## Mus musculus Cdk2ap2 – Cyclin-dependent kinase 2-associated protein 2

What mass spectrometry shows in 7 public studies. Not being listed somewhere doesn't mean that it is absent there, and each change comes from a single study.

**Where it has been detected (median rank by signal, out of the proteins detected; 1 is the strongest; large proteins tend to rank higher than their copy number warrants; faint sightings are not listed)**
* blood basophils — no. 1700 of 3700 (1 study)
* submandibular gland — no. 2000 of 3600 (1 study)
* intestinal crypts — no. 2600 of 4100 (1 study)
* glomerulus — no. 3800 of 6300 (1 study)
* fibroblasts — no. 5200 of 7900 (1 study)

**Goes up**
* DSS colitis day 80 vs healthy, in decellularized extracellular matrix of colon from mice: quantified only in DSS day 80 (n=5)
* epiblast-like cells (48 h differentiation) vs naive embryonic stem cells, both wild type, in epiblast-like cells differentiated for 48 h from mouse J1 embryonic stem cells vs naive mouse J1 embryonic stem cells cultured in 2i/LIF: 1.7-fold (n=3)